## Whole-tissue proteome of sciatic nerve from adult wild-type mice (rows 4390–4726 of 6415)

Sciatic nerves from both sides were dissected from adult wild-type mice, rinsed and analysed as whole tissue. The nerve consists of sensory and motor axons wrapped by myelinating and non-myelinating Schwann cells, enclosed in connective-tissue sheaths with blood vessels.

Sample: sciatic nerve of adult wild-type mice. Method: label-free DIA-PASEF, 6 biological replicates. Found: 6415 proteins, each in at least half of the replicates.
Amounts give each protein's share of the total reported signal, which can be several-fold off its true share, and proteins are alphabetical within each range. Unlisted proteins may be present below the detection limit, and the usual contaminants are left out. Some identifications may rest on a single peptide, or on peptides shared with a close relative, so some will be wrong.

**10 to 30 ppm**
- Abca5 – Cholesterol transporter ABCA5 [Q8K448]
- Abcc1 – Multidrug resistance-associated protein 1 [O35379]
- Abcc4 – ATP-binding cassette sub-family C member 4 [E9Q236]
- Abcd1 – ATP-binding cassette sub-family D member 1 [P48410]
- Abhd5 – 1-acylglycerol-3-phosphate O-acyltransferase ABHD5 [Q9DBL9]
- Abl2 – Tyrosine-protein kinase ABL2 [Q4JIM5]
- Abtb2 – Ankyrin repeat and BTB/POZ domain-containing protein 2 [Q7TQI7]
- Acacb – Acetyl-CoA carboxylase 2 [E9Q4Z2]
- Adam15 – Disintegrin and metalloproteinase domain-containing protein 15 [O88839]
- Ahctf1 – Protein ELYS [Q8CJF7]
- Alox5 – Polyunsaturated fatty acid 5-lipoxygenase [P48999]
- Anapc4 – Anaphase-promoting complex subunit 4 [Q91W96]
- Angptl2 – Angiopoietin-related protein 2 [Q9R045]
- Ap3m2 – AP-3 complex subunit mu-2 [Q8R2R9]
- Aplp2 – Amyloid beta precursor like protein 2 [Q06335]
- Arfgap1 – ADP-ribosylation factor GTPase-activating protein 1 [Q9EPJ9]
- Arfip2 – Arfaptin-2 [Q8K221]
- Arhgap12 – Rho GTPase-activating protein 12 [Q8C0D4]
- Arhgap6 – Rho GTPase-activating protein 6 [O54834]
- Arhgef10l – Rho guanine nucleotide exchange factor 10-like protein [A2AWP8]
- Arhgef18 – Rho guanine nucleotide exchange factor 18 [Q6P9R4]
- Arhgef2 – Rho guanine nucleotide exchange factor 2 [Q60875]
- Arhgef25 – Rho guanine nucleotide exchange factor 25 [Q9CWR0]
- Arl15 – ADP-ribosylation factor-like protein 15 [Q8BGR6]
- Armcx2 – Armadillo repeat-containing X-linked protein 2 [Q6A058]
- Atf7ip – Activating transcription factor 7-interacting protein 1 [Q7TT18]
- Atg12 – Ubiquitin-like protein ATG12 [Q9CQY1]
- Atl2 – Atlastin-2 [Q6PA06]
- Atp8a2 – Phospholipid-transporting ATPase IB [P98200]
- Atxn2l – Ataxin-2-like protein [Q7TQH0]
- Atxn3 – Ataxin-3 [Q9CVD2]
- B3glct – Beta-1,3-glucosyltransferase [Q8BHT6]
- B4gat1 – Beta-1,4-glucuronyltransferase 1 [Q8BWP8]
- Bche – Cholinesterase [Q03311]
- Bcs1l – Mitochondrial chaperone BCS1 [Q9CZP5]
- Bicd2 – Protein bicaudal D homolog 2 [Q921C5]
- Bmpr1a – Bone morphogenetic protein receptor type-1A [P36895]
- Brd3 – Bromodomain-containing protein 3 [Q8K2F0]
- C2cd2l – Phospholipid transfer protein C2CD2L [Q80X80]
- Ca14 – Carbonic anhydrase 14 [Q9WVT6]
- Camsap3 – Calmodulin-regulated spectrin-associated protein 3 [Q80VC9]
- Caskin2 – Caskin-2 [Q8VHK1]
- Cavin4 – Caveolae-associated protein 4 [A2AMM0]
- Cbwd1
- Ccdc91 – Coiled-coil domain-containing protein 91 [Q9D8L5]
- Ccz1 – Vacuolar fusion protein CCZ1 homolog [Q8C1Y8]
- Cdk14 – Cyclin-dependent kinase 14 [O35495]
- Cdk9 – Cyclin-dependent kinase 9 [Q99J95]
- Celf1 – CUGBP Elav-like family member 1 [P28659]
- Cep97 – Centrosomal protein of 97 kDa [Q9CZ62]
- Chadl – Chondroadherin-like protein [E9Q7T7]
- Clcc1 – Chloride channel CLIC-like protein 1 [Q99LI2]
- Clvs1/Clvs2 – Clavesin-1 [Q9D4C9]
- Cnksr2 – Connector enhancer of kinase suppressor of ras 2 [Q80YA9]
- Col11a1 – Collagen alpha-1(XI) chain [Q61245]
- Commd4 – COMM domain-containing protein 4 [Q9CQ02]
- Coq3 – Ubiquinone biosynthesis O-methyltransferase, mitochondrial [Q8BMS4]
- Coq7 – NADPH-dependent 3-demethoxyubiquinone 3-hydroxylase, mitochondrial [P97478]
- Coro6 – Coronin-6 [Q920M5]
- Cpsf3 – Cleavage and polyadenylation specificity factor subunit 3 [Q9QXK7]
- Crtac1 – Cartilage acidic protein 1 [Q8R555]
- Cstf2 – Cleavage stimulation factor subunit 2 [Q8BIQ5]
- Cyp39a1 – 24-hydroxycholesterol 7-alpha-hydroxylase [Q9JKJ9]
- Cyth3 – Cytohesin-3 [O08967]
- Dap3 – Small ribosomal subunit protein mS29 [Q9ER88]
- Dapk3 – Death-associated protein kinase 3 [O54784]
- Dars2 – Aspartate--tRNA ligase, mitochondrial [Q8BIP0]
- Dcakd – Dephospho-CoA kinase domain-containing protein [Q8BHC4]
- Dcp1a – mRNA-decapping enzyme 1A [Q91YD3]
- Ddhd2 – Triacylglycerol hydrolase DDHD2 [Q80Y98]
- Dennd4c – DENN domain-containing protein 4C [A6H8H2]
- Dhrs11 – Dehydrogenase/reductase SDR family member 11 [Q3U0B3]
- Dhx29 – ATP-dependent RNA helicase DHX29 [Q6PGC1]
- Dis3l2 – DIS3-like exonuclease 2 [Q8CI75]
- Dkk3 – Dickkopf-related protein 3 [Q9QUN9]
- Dlg2 – Disks large homolog 2 [Q91XM9]
- Dnajb12 – DnaJ homolog subfamily B member 12 [Q9QYI4]
- Dnajb5 – DnaJ homolog subfamily B member 5 [O89114]
- Dok1 – Docking protein 1 [P97465]
- Dpcd – Protein DPCD [Q8BPA8]
- Dstyk – Dual serine/threonine and tyrosine protein kinase [Q6XUX1]
- Dtx3l – E3 ubiquitin-protein ligase DTX3L [Q3UIR3]
- Dus3l – tRNA-dihydrouridine(47) synthase [NAD(P)(+)]-like [Q91XI1]
- Dusp23 – Dual specificity protein phosphatase 23 [Q6NT99]
- Eef1e1 – Eukaryotic translation elongation factor 1 epsilon-1 [Q9D1M4]
- Eif2b1 – Translation initiation factor eIF2B subunit alpha [Q99LC8]
- Eif2d – Eukaryotic translation initiation factor 2D [Q61211]
- Elp5 – Elongator complex protein 5 [Q99L85]
- Entpd5 – Ectonucleoside triphosphate diphosphohydrolase 5 [Q9WUZ9]
- Eogt – EGF domain-specific O-linked N-acetylglucosamine transferase [Q8BYW9]
- Eva1b – Protein eva-1 homolog B [Q8K2Y3]
- Exosc4 – Exosome complex component RRP41 [Q921I9]
- Exosc6 – Exosome complex component MTR3 [Q8BTW3]
- Fads2 – Acyl-CoA 6-desaturase [Q9Z0R9]
- Fam107b – Protein FAM107B [Q3TGF2]
- Fam120c – Constitutive coactivator of PPAR-gamma-like protein 2 [Q8C3F2]
- Fap – Prolyl endopeptidase FAP [P97321]
- Far1 – Fatty acyl-CoA reductase 1 [Q922J9]
- Fbxl20 – F-box/LRR-repeat protein 20 [Q9CZV8]
- Fcsk – L-fucose kinase [Q7TMC8]
- Fdx2 – Ferredoxin-2, mitochondrial [Q9CPW2]
- Fgfr1op2 – FGFR1 oncogene partner 2 homolog [Q9CRA9]
- Fhip2a – FHF complex subunit HOOK interacting protein 2A [Q8CDM8]
- Fmnl3 – Formin-like protein 3 [Q6ZPF4]
- Fxyd6 – FXYD domain-containing ion transport regulator 6 [Q9D164]
- Gabpa – GA-binding protein alpha chain [Q00422]
- Galnt1 – Polypeptide N-acetylgalactosaminyltransferase 1 [O08912]
- Gcc2 – GRIP and coiled-coil domain-containing protein 2 [Q8CHG3]
- Gla – Alpha-galactosidase A [P51569]
- Glcci1 – Glucocorticoid-induced transcript 1 protein [Q8K3I9]
- Gpc3 – Glypican-3 [Q8CFZ4]
- Gpr89 – Golgi pH regulator [Q8BS95]
- Grn – Progranulin [P28798]
- Grwd1 – Glutamate-rich WD repeat-containing protein 1 [Q810D6]
- H2-Aa
- Hdhd5 – Haloacid dehalogenase-like hydrolase domain-containing 5 [Q91WM2]
- Hgfac – Hepatocyte growth factor activator serine protease [Q9R098]
- Hmgn2 – Non-histone chromosomal protein HMG-17 [P09602]
- Homer3 – Homer protein homolog 3 [Q99JP6]
- Hspa13 – Heat shock 70 kDa protein 13 [Q8BM72]
- Igkv7-33 – Ig kappa chain V-I region S107A [P01632]
- Igsf3 – Immunoglobulin superfamily member 3 [Q6ZQA6]
- Ikbkb – Inhibitor of nuclear factor kappa-B kinase subunit beta [O88351]
- Il33 – Interleukin-33 [Q8BVZ5]
- Inppl1 – Phosphatidylinositol 3,4,5-trisphosphate 5-phosphatase 2 [Q6P549]
- Irak3 – Interleukin-1 receptor-associated kinase 3 [Q8K4B2]
- Irf2bpl – Probable E3 ubiquitin-protein ligase IRF2BPL [Q8K3X4]
- Kank3 – KN motif and ankyrin repeat domain-containing protein 3 [Q9Z1P7]
- Kat7 – Histone acetyltransferase KAT7 [Q5SVQ0]
- Kct2 – Keratinocyte-associated transmembrane protein 2 [Q8K201]
- Kxd1 – KxDL motif-containing protein 1 [Q80XH1]
- Ldlr – Low-density lipoprotein receptor [P35951]
- Lemd3 – Inner nuclear membrane protein Man1 [Q9WU40]
- Lgi4 – Leucine-rich repeat LGI family member 4 [Q8K1S1]
- Loxl1 – Lysyl oxidase homolog 1 [P97873]
- Lpin1 – Phosphatidate phosphatase LPIN1 [Q91ZP3]
- Lrch4 – Leucine-rich repeat and calponin homology domain-containing protein 4 [Q921G6]
- Lsm7 – U6 snRNA-associated Sm-like protein LSm7 [Q9CQQ8]
- Luc7l3 – Luc7-like protein 3 [Q5SUF2]
- Lyrm4 – LYR motif-containing protein 4 [Q8K215]
- Lysmd1/Lysmd2 – LysM and putative peptidoglycan-binding domain-containing protein 1 [Q9D0E3]
- Man2a2 – Alpha-mannosidase 2x [Q8BRK9]
- Map4k5 – Mitogen-activated protein kinase kinase kinase kinase 5 [Q8BPM2]
- Mapk8ip1 – C-Jun-amino-terminal kinase-interacting protein 1 [Q9WVI9]
- Mark3 – MAP/microtubule affinity-regulating kinase 3 [Q03141]
- Megf8 – Multiple epidermal growth factor-like domains protein 8 [P60882]
- Mertk – Tyrosine-protein kinase Mer [Q60805]
- Mff – Mitochondrial fission factor [Q6PCP5]
- Mif4gd – MIF4G domain-containing protein [Q3UBZ5]
- Mink1 – Misshapen-like kinase 1 [Q9JM52]
- Mix23 – Protein MIX23 [Q8R3Q6]
- Mkrn2 – E3 ubiquitin-protein ligase makorin-2 [Q9ERV1]
- Mocs3 – Adenylyltransferase and sulfurtransferase MOCS3 [A2BDX3]
- Mon2 – Protein MON2 homolog [Q80TL7]
- Mpzl2 – Myelin protein zero-like protein 2 [O70255]
- Mrpl19 – Large ribosomal subunit protein bL19m [Q9D338]
- Mrpl28 – Large ribosomal subunit protein bL28m [Q9D1B9]
- Mrpl41 – Large ribosomal subunit protein mL41 [Q9CQN7]
- Mrpl46 – Large ribosomal subunit protein mL46 [Q9EQI8]
- Mrps10 – Small ribosomal subunit protein uS10m [Q80ZK0]
- Mrps27 – Small ribosomal subunit protein mS27 [Q8BK72]
- Mrps6 – Small ribosomal subunit protein bS6m [P58064]
- Mtm1 – Myotubularin [Q9Z2C5]
- Mtres1 – Mitochondrial transcription rescue factor 1 [Q9CQF4]
- Mtus1 – Microtubule-associated tumor suppressor 1 homolog [Q5HZI1]
- Myl6b – Myosin light chain 6B [Q8CI43]
- Myo1g – Unconventional myosin-Ig [Q5SUA5]
- Myoz2 – Myozenin-2 [Q9JJW5]
- Naa30 – N-alpha-acetyltransferase 30 [Q8CES0]
- Naaa – N-acylethanolamine-hydrolyzing acid amidase [Q9D7V9]
- Nab2 – NGFI-A-binding protein 2 [Q61127]
- Nap1l5 – Nucleosome assembly protein 1-like 5 [Q9JJF0]
- Nbl1 – Neuroblastoma suppressor of tumorigenicity 1 [Q61477]
- Ncam2 – Neural cell adhesion molecule 2 [O35136]
- Ncf4 – Neutrophil cytosol factor 4 [P97369]
- Ndufa1 – NADH dehydrogenase [ubiquinone] 1 alpha subcomplex subunit 1 [O35683]
- Ndufa11 – NADH dehydrogenase [ubiquinone] 1 alpha subcomplex subunit 11 [Q9D8B4]
- Ndufaf5 – Arginine-hydroxylase NDUFAF5, mitochondrial [A2APY7]
- Ndufv3 – NADH dehydrogenase [ubiquinone] flavoprotein 3, mitochondrial [Q8BK30]
- Nf2 – Merlin [P46662]
- Nfkbia – NF-kappa-B inhibitor alpha [Q9Z1E3]
- Nhp2 – H/ACA ribonucleoprotein complex subunit 2 [Q9CRB2]
- Nme7 – Nucleoside diphosphate kinase homolog 7 [Q9QXL8]
- Nsun2 – RNA cytosine C(5)-methyltransferase NSUN2 [Q1HFZ0]
- Nsun6 – tRNA (cytosine(72)-C(5))-methyltransferase NSUN6 [Q7TS68]
- Ntrk2 – BDNF/NT-3 growth factors receptor [P15209]
- Nup133 – Nuclear pore complex protein Nup133 [Q8R0G9]
- Nup155 – Nuclear pore complex protein Nup155 [Q99P88]
- Ophn1 – Oligophrenin-1 [Q99J31]
- Otulin – Ubiquitin thioesterase otulin [Q3UCV8]
- P3h1 – Prolyl 3-hydroxylase 1 [Q3V1T4]
- Pak4 – Serine/threonine-protein kinase PAK 4 [Q8BTW9]
- Parn – Poly(A)-specific ribonuclease PARN [Q8VDG3]
- Pcif1 – mRNA (2'-O-methyladenosine-N(6)-)-methyltransferase [P59114]
- Pck1 – Phosphoenolpyruvate carboxykinase, cytosolic [GTP] [Q9Z2V4]
- Pcmtd1 – Protein-L-isoaspartate O-methyltransferase domain-containing protein 1 [P59913]
- Pcna – Proliferating cell nuclear antigen [P17918]
- Pde1a – Dual specificity calcium/calmodulin-dependent 3',5'-cyclic nucleotide phosphodiesterase 1A [Q61481]
- Pdia5 – Protein disulfide-isomerase A5 [Q921X9]
- Phactr4 – Phosphatase and actin regulator 4 [Q501J7]
- Phaf1 – Phagosome assembly factor 1 [Q922R1]
- Phf5a – PHD finger-like domain-containing protein 5A [P83870]
- Pkn1 – Serine/threonine-protein kinase N1 [P70268]
- Pkp4 – Plakophilin-4 [Q68FH0]
- Pla2g15 – Lysosomal phospholipase A and acyltransferase [Q8VEB4]
- Pla2g4a – Cytosolic phospholipase A2 [P47713]
- Plekha2 – Pleckstrin homology domain-containing family A member 2 [Q9ERS5]
- Plrg1 – Pleiotropic regulator 1 [Q922V4]
- Plxdc1 – Plexin domain-containing protein 1 [Q91ZV7]
- Poglut2 – Protein O-glucosyltransferase 2 [Q9JHP7]
- Poldip3 – Polymerase delta-interacting protein 3 [Q8BG81]
- Pole – DNA polymerase epsilon catalytic subunit A [Q9WVF7]
- Polr2b – DNA-directed RNA polymerase II subunit RPB2 [Q8CFI7]
- Ppcdc – Phosphopantothenoylcysteine decarboxylase [Q8BZB2]
- Ppig – Peptidyl-prolyl cis-trans isomerase G [A2AR02]
- Ppox – Protoporphyrinogen oxidase [P51175]
- Ppp3cc – Serine/threonine-protein phosphatase 2B catalytic subunit gamma isoform [P48455]
- Ppp4r1 – Serine/threonine-protein phosphatase 4 regulatory subunit 1 [Q8K2V1]
- Ppp4r4 – Serine/threonine-protein phosphatase 4 regulatory subunit 4 [Q8C0Y0]
- Prkci – Protein kinase C iota type [Q62074]
- Prpf31 – U4/U6 small nuclear ribonucleoprotein Prp31 [Q8CCF0]
- Prpf4 – U4/U6 small nuclear ribonucleoprotein Prp4 [Q9DAW6]
- Prpf40a – Pre-mRNA-processing factor 40 homolog A [Q9R1C7]
- Psme3 – Proteasome activator complex subunit 3 [P61290]
- Psmg2 – Proteasome assembly chaperone 2 [Q9EST4]
- Ptk2b – Protein-tyrosine kinase 2-beta [Q9QVP9]
- Ptpn12 – Tyrosine-protein phosphatase non-receptor type 12 [P35831]
- Ptpn9 – Tyrosine-protein phosphatase non-receptor type 9 [O35239]
- Ptprs – Receptor-type tyrosine-protein phosphatase S [B0V2N1]
- Ptrhd1 – Putative peptidyl-tRNA hydrolase PTRHD1 [D3Z4S3]
- Rab29 – Ras-related protein Rab-7L1 [Q91YQ1]
- Rab3il1 – Guanine nucleotide exchange factor for Rab-3A [Q8VDV3]
- Raver1 – Ribonucleoprotein PTB-binding 1 [Q9CW46]
- Rell1 – RELT-like protein 1 [Q8K2J7]
- Rem2 – GTP-binding protein REM 2 [Q8VEL9]
- Ret – Proto-oncogene tyrosine-protein kinase receptor Ret [P35546]
- Rft1 – Man(5)GlcNAc(2)-PP-dolichol translocation protein RFT1 [Q8C3B8]
- Rftn1 – Raftlin [Q6A0D4]
- Rgs7 – Regulator of G-protein signaling 7 [O54829]
- Rint1 – RAD50-interacting protein 1 [Q8BZ36]
- Rnf181 – E3 ubiquitin-protein ligase RNF181 [Q9CY62]
- Rnf31 – E3 ubiquitin-protein ligase RNF31 [Q924T7]
- Rnmt – mRNA cap guanine-N(7) methyltransferase [Q9D0L8]
- Rpa1 – Replication protein A 70 kDa DNA-binding subunit [Q8VEE4]
- Rpa3 – Replication protein A 14 kDa subunit [Q9CQ71]
- Rpap3 – RNA polymerase II-associated protein 3 [Q9D706]
- Rpl38 – Large ribosomal subunit protein eL38 [Q9JJI8]
- Rps6ka4 – Ribosomal protein S6 kinase alpha-4 [Q9Z2B9]
- Rps6kb2 – Ribosomal protein S6 kinase beta-2 [Q9Z1M4]
- Sars2 – Serine--tRNA ligase, mitochondrial [Q9JJL8]
- Sart1 – U4/U6.U5 tri-snRNP-associated protein 1 [Q9Z315]
- Sdc4 – Syndecan-4 [O35988]
- Selenoi – Ethanolaminephosphotransferase 1 [Q80TA1]
- Sema6c – Semaphorin-6C [Q9WTM3]
- Sh2b1 – SH2B adapter protein 1 [Q91ZM2]
- Sh3bp5l – SH3 domain-binding protein 5-like [Q99LH9]
- Shc1 – SHC-transforming protein 1 [P98083]
- Shisa4 – Protein shisa-4 [Q8CA71]
- Shpk – Sedoheptulokinase [Q9D5J6]
- Sike1 – Suppressor of IKBKE 1 [Q9CPR7]
- Sil1 – Nucleotide exchange factor SIL1 [Q9EPK6]
- Ski – Ski oncogene [Q60698]
- Slc12a7 – Solute carrier family 12 member 7 [Q9WVL3]
- Slc17a6 – Vesicular glutamate transporter 2 [Q8BLE7]
- Slc1a7 – Excitatory amino acid transporter 5 [Q8JZR4]
- Slc22a3 – Solute carrier family 22 member 3 [Q9WTW5]
- Slc25a23 – Mitochondrial adenyl nucleotide antiporter SLC25A23 [Q6GQS1]
- Slc30a7 – Zinc transporter 7 [Q9JKN1]
- Slc41a3 – Solute carrier family 41 member 3 [Q921R8]
- Slc4a2 – Anion exchange protein 2 [P13808]
- Slc5a3 – Sodium/myo-inositol cotransporter [Q9JKZ2]
- Slc6a1 – Sodium- and chloride-dependent GABA transporter 1 [P31648]
- Slc9a9 – Sodium/hydrogen exchanger 9 [Q8BZ00]
- Smarcd2 – SWI/SNF-related matrix-associated actin-dependent regulator of chromatin subfamily D member 2 [Q99JR8]
- Smg8 – Nonsense-mediated mRNA decay factor SMG8 [Q8VE18]
- Smndc1 – Survival of motor neuron-related-splicing factor 30 [Q8BGT7]
- Smpdl3b – Acid sphingomyelinase-like phosphodiesterase 3b [P58242]
- Snrpf – Small nuclear ribonucleoprotein F [P62307]
- Snx14 – Sorting nexin-14 [Q8BHY8]
- Snx16 – Sorting nexin-16 [Q8C080]
- Sox10 – Transcription factor SOX-10 [Q04888]
- Sp1 – Transcription factor Sp1 [O89090]
- Spg7 – Mitochondrial inner membrane m-AAA protease component paraplegin [Q3ULF4]
- Sphk2 – Sphingosine kinase 2 [Q9JIA7]
- Spon1 – Spondin-1 [Q8VCC9]
- Spred1 – Sprouty-related, EVH1 domain-containing protein 1 [Q924S8]
- Srgap1 – SLIT-ROBO Rho GTPase-activating protein 1 [Q91Z69]
- Srxn1 – Sulfiredoxin-1 [Q9D975]
- Stac3 – SH3 and cysteine-rich domain-containing protein 3 [Q8BZ71]
- Stk25 – Serine/threonine-protein kinase 25 [Q9Z2W1]
- Sumf2 – Inactive C-alpha-formylglycine-generating enzyme 2 [Q8BPG6]
- Surf1 – Surfeit locus protein 1 [P09925]
- Syap1 – Synapse-associated protein 1 [Q9D5V6]
- Sycp1 – Synaptonemal complex protein 1 [Q62209]
- Syngr2 – Synaptogyrin-2 [O55101]
- Syt11 – Synaptotagmin-11 [Q9R0N3]
- Sytl2 – Synaptotagmin-like protein 2 [Q99N50]
- Tatdn1 – Deoxyribonuclease TATDN1 [Q6P8M1]
- Tax1bp1 – Tax1-binding protein 1 homolog [Q3UKC1]
- Tbxa2r – Thromboxane A2 receptor [P30987]
- Tex2 – Testis-expressed protein 2 [Q6ZPJ0]
- Tgfbr3 – Transforming growth factor beta receptor type 3 [O88393]
- Thg1l – Probable tRNA(His) guanylyltransferase [Q9CY52]
- Thnsl1 – Threonine synthase-like 1 [Q8BH55]
- Timm21 – Mitochondrial import inner membrane translocase subunit Tim21 [Q8CCM6]
- Tmem109 – Voltage-gated monoatomic cation channel TMEM109 [Q3UBX0]
- Tmem201 – Transmembrane protein 201 [A2A8U2]
- Tmem245 – Transmembrane protein 245 [B1AZA5]
- Tmem35a – Novel acetylcholine receptor chaperone [Q9D328]
- Tmem87a – Transmembrane protein 87A [Q8BXN9]
- Tmprss5 – Transmembrane protease serine 5 [Q9ER04]
- Tnfaip8 – Tumor necrosis factor alpha-induced protein 8 [Q921Z5]
- Tnnt1 – Troponin T, slow skeletal muscle [O88346]
- Tra2a – Transformer-2 protein homolog alpha [Q6PFR5]
- Trabd – TraB domain-containing protein [Q99JY4]
- Trappc1 – Trafficking protein particle complex subunit 1 [Q5NCF2]
- Trappc9 – Trafficking protein particle complex subunit 9 [Q3U0M1]
- Tsc22d4 – TSC22 domain family protein 4 [Q9EQN3]
- Ttc39b – Tetratricopeptide repeat protein 39B [Q8BYY4]
- Tulp3 – Tubby-related protein 3 [O88413]
- Txlna – Alpha-taxilin [Q6PAM1]
- Ube2a – Ubiquitin-conjugating enzyme E2 A [Q9Z255]
- Ubqln1/Ubqln2 – Ubiquilin-1 [Q8R317]
- Uhrf1bp1l
- Usp10 – Ubiquitin carboxyl-terminal hydrolase 10 [P52479]
- Usp25 – Ubiquitin carboxyl-terminal hydrolase 25 [P57080]
- Washc3 – WASH complex subunit 3 [Q9CR27]
- Wdr26 – WD repeat-containing protein 26 [Q8C6G8]
- Wdsub1 – WD repeat, SAM and U-box domain-containing protein 1 [Q9D0I6]
- Wipf2 – WAS/WASL-interacting protein family member 2 [Q6PEV3]
- Xpot – Exportin-T [Q9CRT8]
- Xrcc4 – DNA repair protein XRCC4 [Q924T3]
- Zfand2b – AN1-type zinc finger protein 2B [Q91X58]
- Znfx1 – NFX1-type zinc finger-containing protein 1 [Q8R151]
- Znrf2 – E3 ubiquitin-protein ligase ZNRF2 [Q71FD5]
- Zranb2 – Zinc finger Ran-binding domain-containing protein 2 [Q9R020]
- Zzef1 – Zinc finger ZZ-type and EF-hand domain-containing protein 1 [Q5SSH7]